BBSome complex member BBS5 (Bbs5) in Mus musculus

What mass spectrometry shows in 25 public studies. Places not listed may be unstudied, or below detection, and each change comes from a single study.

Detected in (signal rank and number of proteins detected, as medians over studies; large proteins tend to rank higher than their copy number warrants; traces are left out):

- retina | #1900 of 4600 (8 studies, middle half 1500 to 2500)
- neural retina | #2300 of 6200 (2 studies, 2000 to 2500)
- round spermatids | #3100 of 6100 (2 studies, 2900 to 3200)
- testis | #3600 of 8400 (1 study)
- nucleus pulposus | #2800 of 4300 (1 study)
- brain | #3800 of 6800 (4 studies, 80 to 4800)
- striatum | #4700 of 7800 (1 study)
- hippocampus | #4900 of 7800 (2 studies, 4300 to 5400)
- brain endothelial cells | #5000 of 7200 (1 study)

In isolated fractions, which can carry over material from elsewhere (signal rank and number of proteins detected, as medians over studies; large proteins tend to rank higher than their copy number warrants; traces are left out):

- retina photoreceptor segments, photoreceptor segments | #120 of 3000 (1 study)
- retina, membranes | #710 of 4200 (1 study)
- retina outer nuclear layer, outer nuclear layer | #700 of 3200 (1 study)

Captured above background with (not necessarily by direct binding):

- wild-type Cplx4 peptide pull-down vs SNARE-binding-deficient mutant Cplx4 peptide pull-down, in Cplx4 peptide affinity purifications from detergent extracts of adult mouse retina: 3× (n=6, technical repeats)

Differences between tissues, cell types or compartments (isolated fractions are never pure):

- outer nuclear layer vs photoreceptor segments, in control mice, in Mus musculus: 8.2× lower (n=6)